**Drosophila melanogaster Urm1 (Ubiquitin-related modifier 1 homolog)**

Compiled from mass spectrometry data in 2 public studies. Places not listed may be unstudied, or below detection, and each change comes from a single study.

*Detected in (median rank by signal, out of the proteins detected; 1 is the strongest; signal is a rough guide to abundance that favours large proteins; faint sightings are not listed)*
- prepupa; #2200 of 6900 (1 study)
- larva; #2300 of 5100 (2 studies, 1600 to 3000)

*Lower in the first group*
- heterozygous dilp1 mutation vs mtDNA mutator alone, in whole third instar Drosophila melanogaster larvae: 1.5× (n=4)